LOC100281924 ATP synthase subunit delta chloroplastic, Zea mays [C0P6Z6]

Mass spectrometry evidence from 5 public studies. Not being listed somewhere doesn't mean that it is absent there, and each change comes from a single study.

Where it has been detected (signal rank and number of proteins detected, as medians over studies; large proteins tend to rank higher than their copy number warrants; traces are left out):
* leaf (Zea mays with Bipolaris maydis) | no. 220 of 680 (1 study)
* leaf | no. 460 of 1500 (3 studies, 160 to 520)

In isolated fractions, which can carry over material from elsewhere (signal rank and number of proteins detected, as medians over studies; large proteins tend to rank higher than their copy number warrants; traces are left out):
* leaf, depleted of abundant proteins | no. 540 of 2100 (1 study)

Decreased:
* drought (10 days) vs well-watered, in inbred B73 — RuBisCO-depleted leaf extracts of maize inbred B73 — 4.3-fold (n=3)
* PEG osmotic stress vs control in sensitive line — leaves of popcorn maize seedlings of the osmotic-sensitive inbred line 1877-3 — 29-fold (n=3)